Title: Aedes aegypti 5579904, Anterior fat body protein

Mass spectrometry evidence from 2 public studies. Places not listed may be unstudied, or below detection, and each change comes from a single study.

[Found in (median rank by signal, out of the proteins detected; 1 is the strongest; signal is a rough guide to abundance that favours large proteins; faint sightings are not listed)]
  larva | #260 of 860 (1 study)
  adult female | #240 of 450 (1 study)
  testis (Aedes aegypti with Wolbachia pipientis) | #1100 of 2400 (1 study)